LOC100859645, Glutathione transferase, Gallus gallus

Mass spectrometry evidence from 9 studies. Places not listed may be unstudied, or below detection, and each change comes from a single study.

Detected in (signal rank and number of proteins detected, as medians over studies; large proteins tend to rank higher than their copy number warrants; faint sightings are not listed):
• liver — #48 of 5300 (1 study)
• brain — #170 of 6300 (1 study)
• chondrogenic micromass culture — #630 of 5900 (1 study)
• breast muscle — #440 of 1300 (1 study)
• DT40 cells — #1400 of 5100 (2 studies, 820 to 2100)
• embryonic fibroblasts — #1000 of 2300 (1 study)
• midbrain — #3800 of 5800 (1 study)

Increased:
• day 15 vs day 1 of chondrogenic culture [chondrogenic micromass cultures from chicken embryonic limb bud chondroprogenitor cells]: 8.9× (n=3)
• day 6 vs day 1 of chondrogenic culture [chondrogenic micromass cultures from chicken embryonic limb bud chondroprogenitor cells]: 3.7× (n=3)

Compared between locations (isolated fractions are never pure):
• migrasomes (collagen) vs cell body [Gallus gallus embryo cells]: 2.2× lower (n=3)
• migrasomes (trypsin) vs cell body [Gallus gallus embryo cells]: 2.5× lower (n=2)